# S-adenosylmethionine decarboxylase (RHTO_05506), Rhodotorula toruloides [M7XFN1]

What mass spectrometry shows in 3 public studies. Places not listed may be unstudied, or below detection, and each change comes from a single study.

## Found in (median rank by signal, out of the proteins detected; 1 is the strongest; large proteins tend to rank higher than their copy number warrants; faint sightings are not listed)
• cultured cells — rank 1400 of 2800 (3 studies, 980 to 1900)

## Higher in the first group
• Rhodotorula toruloides cells grown on xylose in batch bioreactors | adapted strain with 20 mmol/L H2O2 (171 h) vs parental strain without H2O2 (168 h), both in late stationary phase | 1.9× (n=3)

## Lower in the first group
• Rhodotorula toruloides cells grown on xylose in batch bioreactors | 168 h late stationary phase vs 48 h exponential phase | 1.6× (n=3)